Title: MKK2 proximity labelling with TurboID in wind-treated Arabidopsis thaliana shoots, compared with free TurboID

MKK2 is a MAP kinase kinase, closely related to MKK1, that is phosphorylated in response to touch in Arabidopsis. Plants expressing MKK2 fused to the TurboID biotin ligase, or TurboID alone, from an estradiol-inducible promoter were grown with added biotin. They were exposed to a 4 m/s breeze for 5 min before their aerial parts were frozen. Streptavidin enrichment of biotinylated peptides then picks out proteins near the bait, above the background from free TurboID.

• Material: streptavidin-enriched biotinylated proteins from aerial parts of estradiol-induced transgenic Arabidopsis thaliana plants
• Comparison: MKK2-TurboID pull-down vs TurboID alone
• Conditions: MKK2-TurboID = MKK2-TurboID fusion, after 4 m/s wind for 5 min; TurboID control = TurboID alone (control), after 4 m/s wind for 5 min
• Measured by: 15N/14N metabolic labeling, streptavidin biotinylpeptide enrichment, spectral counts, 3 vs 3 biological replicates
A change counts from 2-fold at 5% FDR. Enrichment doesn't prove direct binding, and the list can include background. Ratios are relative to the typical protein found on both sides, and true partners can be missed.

Of 1462 proteins compared, 92 were enriched.

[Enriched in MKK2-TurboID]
• MKK2, Mitogen-activated protein kinase kinase 2 [Q9S7U9] — 150x
• SGT1B, Protein SGT1 homolog B [Q9SUT5] — 25x
• SEU, Transcriptional corepressor SEUSS [Q8W234] — 25x
• At1g56440, Tetratricopeptide repeat (TPR)-like superfamily protein [AT1G56440] — 23x
• P23-1, Co-chaperone protein p23-1 [Q8L7U4] — 17x
• METK4, S-adenosylmethionine synthase 4 [Q9LUT2] — 15x
• G6PD6, Glucose-6-phosphate 1-dehydrogenase 6, cytoplasmic [Q9FJI5] — 12x
• CML50, Probable calcium-binding protein CML50 [Q9FYE4] — 12x
• TRXM2, Thioredoxin M2, chloroplastic [Q9SEU8] — 12x
• AT5G40490.1, RNA-binding (RRM/RBD/RNP motifs) family protein — 9.8x
• TIC32, Short-chain dehydrogenase TIC 32, chloroplastic [A2RVM0] — 9.8x
• SUA, SUPPRESSOR OF ABI3-5 [F4JCU0] — 8.4x
• TIG, Trigger factor-like protein TIG, Chloroplastic [Q8S9L5] — 8.2x
• PUX5, Plant UBX domain-containing protein 5 [Q7Y175] — 8.1x
• BPA1, Binding partner of ACD11 1 [Q9LFD5] — 7.7x
• CCT8, T-complex protein 1 subunit theta [Q94K05] — 7.5x
• GSTF9, Glutathione S-transferase F9 [O80852] — 7.3x
• TCP22, Transcription factor TCP22 [Q9C7G4] — 7.2x
• PPC3-1.2, Probable protein phosphatase 2C 20 [Q9SIU8] — 7.2x
• TOC33, Translocase of chloroplast 33, chloroplastic [O23680] — 7.1x
• GLO2, Glycolate oxidase 2 [Q9LRS0] — 6.8x
• NOP5-2, Probable nucleolar protein 5-2 [Q9MAB3] — 6.5x
• GAPC2, Glyceraldehyde-3-phosphate dehydrogenase GAPC2, cytosolic [Q9FX54] — 6.4x
• AT1G73840.1, hydroxyproline-rich glycoprotein family protein — 6.2x
• TGH, G patch domain-containing protein TGH [Q8GXN9] — 5.6x
• UGT71B7, UDP-glycosyltransferase 71B7 [Q9LSY5] — 4.9x
• At4g11790, Pleckstrin homology (PH) domain superfamily protein [AT4G11790] — 4.9x
• WLIM2B, LIM domain-containing protein WLIM2b [Q9M047] — 4.9x
• CSN1, COP9 signalosome complex subunit 1 [P45432] — 4.7x
• FREE1, Protein FREE1 [Q9ASS2] — 4.6x
• EPSIN2, Clathrin interactor EPSIN 2 [Q67YI9] — 4.5x
• UBP1C, Oligouridylate-binding protein 1C [Q9LJH8] — 4.5x
• AL2, PHD finger protein ALFIN-LIKE 2 [Q9SRM4] — 4.3x
• HOP2, Hsp70-Hsp90 organizing protein 2 [Q5XEP2] — 4.3x
• GSL-OH, Probable 2-oxoacid dependent dioxygenase [Q9SKK4] — 4.3x
• AT4G17720.1, RNA-binding (RRM/RBD/RNP motifs) family protein — 4.3x
• At5g03660, Family of unknown function (DUF662) [AT5G03660] — 3.9x
• CLPP4, ATP-dependent Clp protease proteolytic subunit 4, chloroplastic [Q94B60] — 3.7x
• PBA1, Proteasome subunit beta type-6 [Q8LD27] — 3.5x
• At1g06650, 1-aminocyclopropane-1-carboxylate oxidase homolog 3 [Q8H1S4] — 3.4x
• GSTU19, Glutathione S-transferase U19 [Q9ZRW8] — 3.4x
• At4g32285, Probable clathrin assembly protein At4g32285 [Q8S9J8] — 3x
• FBA6, Fructose-bisphosphate aldolase 6, cytosolic [Q9SJQ9] — 2.8x
• EIF(ISO)4G1, Eukaryotic translation initiation factor isoform 4G-1 [Q93ZT6] — 2.7x
• At4g32960, unknown protein [AT4G32960] — 2.6x
• At3g13060, evolutionarily conserved C-terminal region 5 [AT3G13060] — 2.6x
• Streptavidin, (S.avidinii) — 2.4x

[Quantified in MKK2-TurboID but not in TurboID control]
• BOB1, Protein BOBBER 1 [Q9LV09] — 3/3 replicates
• At5g58950, Protein kinase superfamily protein [AT5G58950] — 3/3 replicates
• CCT3, T-complex protein 1 subunit gamma [Q84WV1] — 3/3 replicates
• At2g20550, HSP40/DnaJ peptide-binding protein [AT2G20550] — 3/3 replicates
• At1g30070, SGS domain-containing protein [AT1G30070] — 3/3 replicates
• LUH, Transcriptional corepressor LEUNIG_HOMOLOG [O48847] — 3/3 replicates
• MPK4, Mitogen-activated protein kinase 4 [Q39024] — 3/3 replicates
• At1g18660, zinc finger (C3HC4-type RING finger) family protein [AT1G18660] — 3/3 replicates
• At3g13990, Kinase-related protein of unknown function (DUF1296) [AT3G13990] — 3/3 replicates
• PFD3, Prefoldin subunit 3 [P57741] — 3/3 replicates
• MEKK1, Mitogen-activated protein kinase kinase kinase 1 [Q39008] — 3/3 replicates
• At3g17300, unknown protein [AT3G17300] — 3/3 replicates
• At2g30695, FUNCTIONS IN: molecular_function unknown [AT2G30695] — 3/3 replicates
• At2g21250, NAD(P)-linked oxidoreductase superfamily protein [AT2G21250] — 3/3 replicates
• GPX1, Phospholipid hydroperoxide glutathione peroxidase 1, chloroplastic [P52032] — 3/3 replicates
• RH40, DEAD-box ATP-dependent RNA helicase 40 [Q9SQV1] — 3/3 replicates
• ndhH, NAD(P)H-quinone oxidoreductase subunit H, chloroplastic [P56753] — 3/3 replicates
• At3g12640, RNA binding (RRM/RBD/RNP motifs) family protein [AT3G12640] — 3/3 replicates
• rps15, Small ribosomal subunit protein uS15c [P56805] — 3/3 replicates
• RBP47B', Polyadenylate-binding protein RBP47B' [Q8VXZ9] — 3/3 replicates
• CCT2, T-complex protein 1 subunit beta [Q940P8] — 3/3 replicates
• KIN2, Stress-induced protein KIN2 [P31169] — 3/3 replicates
• CPN10-2, 10 kDa chaperonin 2, chloroplastic [O80504] — 3/3 replicates
• At2g16860, GCIP-interacting family protein [AT2G16860] — 3/3 replicates
• At3g16760, Tetratricopeptide repeat (TPR)-like superfamily protein [AT3G16760] — 3/3 replicates
• DHAR1, Glutathione S-transferase DHAR1, mitochondrial [Q9FWR4] — 3/3 replicates
• At1g13190, RNA-binding (RRM/RBD/RNP motifs) family protein [AT1G13190] — 3/3 replicates
• ATHX, Thioredoxin X, chloroplastic [Q8LD49] — 3/3 replicates
• At1g15280, CASC3/Barentsz eIF4AIII binding [AT1G15280] — 3/3 replicates
• At5g64130, cAMP-regulated phosphoprotein 19-related protein [AT5G64130] — 3/3 replicates
• At4g21660, proline-rich spliceosome-associated (PSP) family protein [AT4G21660] — 3/3 replicates
• At4g39860, unknown protein [AT4G39860] — 3/3 replicates
• At1g50570, Calcium-dependent lipid-binding (CaLB domain) family protein [AT1G50570] — 3/3 replicates
• PFP-BETA2, Pyrophosphate--fructose 6-phosphate 1-phosphotransferase subunit beta 2 [F4JGR5] — 3/3 replicates
• At3g07790, DGCR14-related [AT3G07790] — 3/3 replicates
• At5g53330, Ubiquitin-associated/translation elongation factor EF1B protein [AT5G53330] — 3/3 replicates
• MED8, Mediator of RNA polymerase II transcription subunit 8 [Q4V3C1] — 3/3 replicates
• At4g28400, Probable protein phosphatase 2C 58 [Q93YW5] — 3/3 replicates
• YDA, Mitogen-activated protein kinase kinase kinase YODA [Q9CAD5] — 3/3 replicates
• At2g32850, Protein kinase superfamily protein [AT2G32850] — 3/3 replicates
• STIC2, Nucleoid-associated protein At2g24020, chloroplastic [O82230] — 3/3 replicates
• RZ1C, Glycine-rich RNA-binding protein RZ1C [Q8RWN5] — 3/3 replicates
• At1g49750, Leucine-rich repeat (LRR) family protein [AT1G49750] — 3/3 replicates
• UREG, Urease accessory protein G [O64700] — 3/3 replicates
• RPS7B, Small ribosomal subunit protein eS7y [Q9M885] — 3/3 replicates

MKK2 itself dominates the list, and its upstream kinase MEKK1 and downstream MAP kinase MPK4 were detected only with the fusion, as was the Raf-like kinase At5g58950 (RAF36). The HSP90 co-chaperones SGT1B and p23-1 are among the most enriched proteins, which may reflect chaperoning of the overexpressed kinase fusion. Enrichment indicates proximity to the bait, not necessarily a direct interaction.